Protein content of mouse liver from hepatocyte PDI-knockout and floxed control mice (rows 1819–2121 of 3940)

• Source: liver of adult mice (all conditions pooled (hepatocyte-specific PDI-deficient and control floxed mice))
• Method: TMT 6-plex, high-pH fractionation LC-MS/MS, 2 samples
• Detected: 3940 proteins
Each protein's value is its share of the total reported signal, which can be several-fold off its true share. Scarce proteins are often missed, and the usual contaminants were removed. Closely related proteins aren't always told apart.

gene	name	abundance (%)
Cnot1	CCR4-NOT transcription complex subunit 1	0.013
Dis3l2	DIS3-like exonuclease 2	0.013
Scarb1	Scavenger receptor class B member 1	0.013
Naca	Nascent polypeptide-associated complex subunit alpha	0.013
Hao2	2-Hydroxyacid oxidase 2	0.013
Eif3f	Eukaryotic translation initiation factor 3 subunit F	0.013
Poldip2	Polymerase delta-interacting protein 2	0.013
Srrm1	Serine/arginine repetitive matrix protein 1	0.013
Pdcd6	Programmed cell death protein 6	0.013
Bag6	Large proline-rich protein BAG6	0.013
Hsd17b2	Estradiol 17-beta-dehydrogenase 2	0.013
Tefm	Transcription elongation factor, mitochondrial	0.013
Ttc36	Tetratricopeptide repeat protein 36	0.013
Macroh2a1	Core histone macro-H2A.1	0.013
Arl1	ADP-ribosylation factor-like protein 1	0.013
Stam2	Signal transducing adapter molecule 2	0.013
Pank1	Pantothenate kinase 1	0.013
Mrps33	Small ribosomal subunit protein mS33	0.013
Npc2	NPC intracellular cholesterol transporter 2	0.013
Nherf2	Na(+)/H(+) exchange regulatory cofactor NHE-RF2	0.013
Mrrf	Ribosome-recycling factor, mitochondrial	0.013
Snx12	Sorting nexin-12	0.013
Serpina1a/Serpina1c	Alpha-1-antitrypsin 1-1	0.013
Cyrib	CYFIP-related Rac1 interactor B	0.013
Phldb2	Pleckstrin homology-like domain family B member 2	0.013
Ambp	Protein AMBP	0.013
Hnrnpf	Heterogeneous nuclear ribonucleoprotein F	0.013
Ces3b	Carboxylesterase 3B	0.013
Nxt1/Nxt2	NTF2-related export protein 1	0.013
Rpl36a	Large ribosomal subunit protein eL42	0.013
Nhlrc2	NHL repeat-containing protein 2	0.013
Tm9sf2	Transmembrane 9 superfamily member 2	0.013
Sugct	Succinyl-CoA:glutarate CoA-transferase	0.013
Tbca	Tubulin-specific chaperone A	0.013
Spata31	Spermatogenesis-associated protein 31	0.013
Eif3i	Eukaryotic translation initiation factor 3 subunit I	0.013
Gsk3b	Glycogen synthase kinase-3 beta	0.013
Gsta1	Glutathione S-transferase A1	0.013
Ecm1	Extracellular matrix protein 1	0.013
Insig2	Insulin-induced gene 2 protein	0.013
Fubp1	Far upstream element-binding protein 1	0.013
Uap1l1	UDP-N-acetylhexosamine pyrophosphorylase-like protein 1	0.013
Rabgef1	Rab5 GDP/GTP exchange factor	0.013
Vcpip1	Deubiquitinating protein VCPIP1	0.013
Pdhx	Pyruvate dehydrogenase protein X component, mitochondrial	0.013
Tspan31	Tetraspanin-31	0.013
Pex11b	Peroxisomal membrane protein 11B	0.013
Umps	Uridine 5'-monophosphate synthase	0.013
Rpl27a	Large ribosomal subunit protein uL15	0.013
Nap1l4	Nucleosome assembly protein 1-like 4	0.013
Psmb6	Proteasome subunit beta type-6	0.013
Cfl2	Cofilin-2	0.013
Prpf3	U4/U6 small nuclear ribonucleoprotein Prp3	0.013
Celf1	CUGBP Elav-like family member 1	0.013
Nudt2	Bis(5'-nucleosyl)-tetraphosphatase [asymmetrical]	0.013
Edc4	Enhancer of mRNA-decapping protein 4	0.012
Alyref	THO complex subunit 4	0.012
Apcs	Serum amyloid P-component	0.012
Heatr3	HEAT repeat-containing protein 3	0.012
Cdc73	Parafibromin	0.012
Icam1	Intercellular adhesion molecule 1	0.012
Ppp1r12a	Protein phosphatase 1 regulatory subunit 12A	0.012
Apmap	Adipocyte plasma membrane-associated protein	0.012
Ptprc	Receptor-type tyrosine-protein phosphatase C	0.012
Atp5mg	ATP synthase F(0) complex subunit g, mitochondrial	0.012
Ddx46	Probable ATP-dependent RNA helicase DDX46	0.012
Pcmt1	Protein-L-isoaspartate(D-aspartate) O-methyltransferase	0.012
Irgm1	Immunity-related GTPase family M protein 1	0.012
Odr4	Protein odr-4 homolog	0.012
Tpk1	Thiamine pyrophosphokinase 1	0.012
Anxa3	Annexin A3	0.012
F11	Coagulation factor XI	0.012
Lum	Lumican	0.012
Ywhab	14-3-3 protein beta/alpha	0.012
Pigr	Polymeric immunoglobulin receptor	0.012
Itgb2	Integrin beta-2	0.012
Ifit3	Interferon-induced protein with tetratricopeptide repeats 3	0.012
Septin4	Septin-4	0.012
Cnpy2	Protein canopy homolog 2	0.012
Dpp7	Dipeptidyl peptidase 2	0.012
Rap1b	Ras-related protein Rap-1b	0.012
Fyco1	FYVE and coiled-coil domain-containing protein 1	0.012
Fads1	Acyl-CoA (8-3)-desaturase	0.012
Plin3	Perilipin-3	0.012
Stambp	STAM-binding protein	0.012
Mthfs	5-formyltetrahydrofolate cyclo-ligase	0.012
S100a9	Protein S100-A9	0.012
Ppip5k2	Inositol hexakisphosphate and diphosphoinositol-pentakisphosphate kinase 2	0.012
Btd	Biotinidase	0.012
Apoc1	Apolipoprotein C-I	0.012
Ociad2	OCIA domain-containing protein 2	0.012
Anxa1	Annexin A1	0.012
Sec62	Translocation protein SEC62	0.012
Ttc1	Tetratricopeptide repeat protein 1	0.012
Paqr9	Membrane progesterone receptor epsilon	0.012
Rbm10	RNA-binding protein 10	0.012
Oxa1l	Mitochondrial inner membrane protein OXA1L	0.012
Habp4	Intracellular hyaluronan-binding protein 4	0.012
Agk	Acylglycerol kinase, mitochondrial	0.012
Cpsf6	Cleavage and polyadenylation specificity factor subunit 6	0.012
Mix23	Protein MIX23	0.012
Sap18	Histone deacetylase complex subunit SAP18	0.012
Fcgr2/Fcgr3	Low affinity immunoglobulin gamma Fc region receptor II	0.012
Ndufc2	NADH dehydrogenase [ubiquinone] 1 subunit C2	0.012
Fndc3a	Fibronectin type-III domain-containing protein 3A	0.012
Surf4	Surfeit locus protein 4	0.012
Smu1	WD40 repeat-containing protein SMU1	0.012
Cherp	Calcium homeostasis endoplasmic reticulum protein	0.012
Tap1	Antigen peptide transporter 1	0.012
Tagln	Transgelin	0.012
Rps26	Small ribosomal subunit protein eS26	0.012
Rhot1	Mitochondrial Rho GTPase 1	0.012
Chmp3	Charged multivesicular body protein 3	0.012
Ndufaf4	NADH dehydrogenase [ubiquinone] 1 alpha subcomplex assembly factor 4	0.012
Rap2b/Rap2c/Rap2a	Ras-related protein Rap-2b	0.012
Tut7	Terminal uridylyltransferase 7	0.012
Cyp20a1	Cytochrome P450 20A1	0.012
Eif4a3	Eukaryotic initiation factor 4A-III	0.012
Washc1	WASH complex subunit 1	0.012
Kpna3/Kpna4	Importin subunit alpha-4	0.012
Ptpa	Serine/threonine-protein phosphatase 2A activator	0.012
Stoml2	Stomatin-like protein 2, mitochondrial	0.012
Snx3	Sorting nexin-3	0.012
Rpl22	Large ribosomal subunit protein eL22	0.012
Man2c1	Alpha-mannosidase 2C1	0.012
Tomm34	Mitochondrial import receptor subunit TOM34	0.012
C8a	Complement component C8 alpha chain	0.012
Naa10/Naa11	N-alpha-acetyltransferase 10	0.012
Coq7	NADPH-dependent 3-demethoxyubiquinone 3-hydroxylase, mitochondrial	0.012
Lancl2	LanC-like protein 2	0.012
Nt5c3a	Cytosolic 5'-nucleotidase 3A	0.012
Prxl2b	Prostamide/prostaglandin F synthase	0.012
Efr3a	Protein EFR3 homolog A	0.012
Cpne1	Copine-1	0.012
Arhgap17	Rho GTPase-activating protein 17	0.012
Cdv3	Protein CDV3	0.012
Arglu1	Arginine and glutamate-rich protein 1	0.012
Snrnp40	U5 small nuclear ribonucleoprotein 40 kDa protein	0.012
Baz1b	Tyrosine-protein kinase BAZ1B	0.012
Cutc	Copper homeostasis protein cutC homolog	0.012
Slc25a21	Mitochondrial 2-oxodicarboxylate carrier	0.012
Yme1l1	ATP-dependent zinc metalloprotease YME1L1	0.012
Igbp1	Immunoglobulin-binding protein 1	0.012
Pelo	Protein pelota homolog	0.012
Mprip	Myosin phosphatase Rho-interacting protein	0.012
M6pr	Cation-dependent mannose-6-phosphate receptor	0.012
Iscu	Iron-sulfur cluster assembly enzyme ISCU	0.012
Parva	Alpha-parvin	0.012
Gjb1	Gap junction beta-1 protein	0.012
Ube3c	Ubiquitin-protein ligase E3C	0.012
Mpp1	55 kDa erythrocyte membrane protein	0.012
Rock1	Rho-associated protein kinase 1	0.012
Psip1	PC4 and SFRS1-interacting protein	0.012
F11r	Junctional adhesion molecule A	0.012
Mat2b	Methionine adenosyltransferase 2 subunit beta	0.012
Gna11	Guanine nucleotide-binding protein subunit alpha-11	0.012
Arf1/Arf3/Arf2	ADP-ribosylation factor 1	0.012
Atxn10	Ataxin-10	0.012
Gchfr	GTP cyclohydrolase 1 feedback regulatory protein	0.012
Stx5	Syntaxin-5	0.012
Q9CYS6	Uncharacterized protein C2orf72 homolog	0.012
Amfr	E3 ubiquitin-protein ligase AMFR	0.012
Hebp1	Heme-binding protein 1	0.012
Snx6	Sorting nexin-6	0.012
Tgoln1/Tgoln2	Trans-Golgi network integral membrane protein 1	0.012
H2-Ab1	H-2 class II histocompatibility antigen, A beta chain	0.012
Sars2	Serine--tRNA ligase, mitochondrial	0.012
Rmdn1	Regulator of microtubule dynamics protein 1	0.012
Dhcr7	7-dehydrocholesterol reductase	0.012
Inpp1	Inositol polyphosphate 1-phosphatase	0.012
Sirt5	NAD-dependent protein deacylase sirtuin-5, mitochondrial	0.011
Pxmp2	Peroxisomal membrane protein 2	0.011
Ncstn	Nicastrin	0.011
Ptbp3	Polypyrimidine tract-binding protein 3	0.011
Tapbpl	Tapasin-related protein	0.011
Ltn1	E3 ubiquitin-protein ligase listerin	0.011
Brk1	Protein BRICK1	0.011
Farp1	FERM, ARHGEF and pleckstrin domain-containing protein 1	0.011
Ufc1	Ubiquitin-fold modifier-conjugating enzyme 1	0.011
Ap3d1	AP-3 complex subunit delta-1	0.011
Cog2	Conserved oligomeric Golgi complex subunit 2	0.011
Maip1	m-AAA protease-interacting protein 1, mitochondrial	0.011
Mtch1	Mitochondrial carrier homolog 1	0.011
Tfip11	Tuftelin-interacting protein 11	0.011
Ctsf	Cathepsin F	0.011
Ssr1	Translocon-associated protein subunit alpha	0.011
Itm2b	Integral membrane protein 2B	0.011
Akap1	A-kinase anchor protein 1, mitochondrial	0.011
Vps4b	Vacuolar protein sorting-associated protein 4B	0.011
Fuom	Fucose mutarotase	0.011
Aga	N(4)-(beta-N-acetylglucosaminyl)-L-asparaginase	0.011
Cdo1	Cysteine dioxygenase type 1	0.011
Aimp2	Aminoacyl tRNA synthase complex-interacting multifunctional protein 2	0.011
Cavin2	Caveolae-associated protein 2	0.011
Hnrnpll	Heterogeneous nuclear ribonucleoprotein L-like	0.011
Gale	UDP-glucose 4-epimerase	0.011
Usp24	Ubiquitin carboxyl-terminal hydrolase 24	0.011
Lamp2	Lysosome-associated membrane glycoprotein 2	0.011
Aldoc	Fructose-bisphosphate aldolase C	0.011
Ptpn12	Tyrosine-protein phosphatase non-receptor type 12	0.011
Steap4	Metalloreductase STEAP4	0.011
Hm13	Signal peptide peptidase	0.011
Clec4g	C-type lectin domain family 4 member G	0.011
Kctd12	BTB/POZ domain-containing protein KCTD12	0.011
Tmpo	Lamina-associated polypeptide 2, isoforms beta/delta/epsilon/gamma	0.011
Trip12	E3 ubiquitin-protein ligase TRIP12	0.011
Dhrs7	Dehydrogenase/reductase SDR family member 7	0.011
Abcd2	ATP-binding cassette sub-family D member 2	0.011
Mpc1	Mitochondrial pyruvate carrier 1	0.011
Clptm1	Putative lipid scramblase CLPTM1	0.011
Tfr2	Transferrin receptor protein 2	0.011
Mvd	Diphosphomevalonate decarboxylase	0.011
Serping1	Plasma protease C1 inhibitor	0.011
Dnajc2	DnaJ homolog subfamily C member 2	0.011
Sult2a1	Sulfotransferase 2A1	0.011
Cul3	Cullin-3	0.011
Ago2	Protein argonaute-2	0.011
Csrp3	Cysteine and glycine-rich protein 3	0.011
Atp6v1e1	V-type proton ATPase subunit E 1	0.011
Csrp2	Cysteine and glycine-rich protein 2	0.011
Tram1	Translocating chain-associated membrane protein 1	0.011
Arf4	ADP-ribosylation factor 4	0.011
Ctss	Cathepsin S	0.011
Cog6	Conserved oligomeric Golgi complex subunit 6	0.011
Psmb9	Proteasome subunit beta type-9	0.011
Gadd45gip1	Large ribosomal subunit protein mL64	0.011
Metap2	Methionine aminopeptidase 2	0.011
Pml	Protein PML	0.011
Ogfr	Opioid growth factor receptor	0.011
Itsn2	Intersectin-2	0.011
Lypla2	Acyl-protein thioesterase 2	0.011
Txndc17	Thioredoxin domain-containing protein 17	0.011
Scrib	Protein scribble homolog	0.011
Pcmtd1	Protein-L-isoaspartate O-methyltransferase domain-containing protein 1	0.011
Cops7a	COP9 signalosome complex subunit 7a	0.011
Sltm	SAFB-like transcription modulator	0.011
Arhgef19	Rho guanine nucleotide exchange factor 19	0.011
Cul2	Cullin-2	0.011
Casp3	Caspase-3	0.011
Hcfc1	Host cell factor 1	0.011
Nup98	Nuclear pore complex protein Nup98-Nup96	0.011
Seh1l	Nucleoporin SEH1	0.011
Grb2	Growth factor receptor-bound protein 2	0.011
Psmd4	26S proteasome non-ATPase regulatory subunit 4	0.011
Vars2	Valine--tRNA ligase, mitochondrial	0.011
Snx9	Sorting nexin-9	0.011
Tapt1	Transmembrane anterior posterior transformation protein 1	0.011
Timm50	Mitochondrial import inner membrane translocase subunit TIM50	0.011
Map3k5	Mitogen-activated protein kinase kinase kinase 5	0.011
Znfx1	NFX1-type zinc finger-containing protein 1	0.011
Cers2	Ceramide synthase 2	0.011
Tollip	Toll-interacting protein	0.011
Sts	Steryl-sulfatase	0.011
Sf1	Splicing factor 1	0.011
Isca2	Iron-sulfur cluster assembly 2 homolog, mitochondrial	0.011
Stam	Signal transducing adapter molecule 1	0.011
Mrpl40	Large ribosomal subunit protein mL40	0.011
Optn	Optineurin	0.011
Nid2	Nidogen-2	0.011
Dguok	Deoxyguanosine kinase, mitochondrial	0.011
Ppp3ca	Protein phosphatase 3 catalytic subunit alpha	0.011
Ctr9	RNA polymerase-associated protein CTR9 homolog	0.011
Sirt3	NAD-dependent protein deacetylase sirtuin-3	0.011
Aqp1	Aquaporin-1	0.011
Stx4	Syntaxin-4	0.011
Slco1a4	Solute carrier organic anion transporter family member 1A4	0.011
Tgfbi	Transforming growth factor-beta-induced protein ig-h3	0.011
Cdh1	Cadherin-1	0.011
Ppme1	Protein phosphatase methylesterase 1	0.011
Mrps2	Small ribosomal subunit protein uS2m	0.011
Hpn	Serine protease hepsin	0.011
Rab5b	Ras-related protein Rab-5B	0.011
Uba6	Ubiquitin-like modifier-activating enzyme 6	0.011
Clcc1	Chloride channel CLIC-like protein 1	0.011
Txlng	Gamma-taxilin	0.011
Sec63	Translocation protein SEC63 homolog	0.011
Sdf4	45 kDa calcium-binding protein	0.011
Niban2	Protein Niban 2	0.011
Ythdf3	YTH domain-containing family protein 3	0.011
Pde12	2',5'-phosphodiesterase 12	0.011
Rpl38	Large ribosomal subunit protein eL38	0.011
Hook3	Protein Hook homolog 3	0.011
Rnf25	E3 ubiquitin-protein ligase RNF25	0.011
Dync1li2	Cytoplasmic dynein 1 light intermediate chain 2	0.011
U2af1/U2af1l4	Splicing factor U2AF 35 kDa subunit	0.011
Rpl36	Large ribosomal subunit protein eL36	0.011
Fermt3	Fermitin family homolog 3	0.01
Adpgk	ADP-dependent glucokinase	0.01
Snx18	Sorting nexin-18	0.01
Ablim1	Actin-binding LIM protein 1	0.01
Nif3l1	NIF3-like protein 1	0.01
Elac2	Zinc phosphodiesterase ELAC protein 2	0.01
Glyr1	Cytokine-like nuclear factor N-PAC	0.01
Cox7a2	Cytochrome c oxidase subunit 7A2, mitochondrial	0.01
Ccs	Copper chaperone for superoxide dismutase	0.01
Ppp6c	Serine/threonine-protein phosphatase 6 catalytic subunit	0.01
Abcb8	Mitochondrial potassium channel ATP-binding subunit	0.01
Lmf1	Lipase maturation factor 1	0.01
Inhbc	Inhibin beta C chain	0.01
Nars2	Asparaginyl-tRNA synthetase	0.01
Cog4	Conserved oligomeric Golgi complex subunit 4	0.01
Mbnl1	Muscleblind-like protein 1	0.01
Lztfl1	Leucine zipper transcription factor-like protein 1	0.01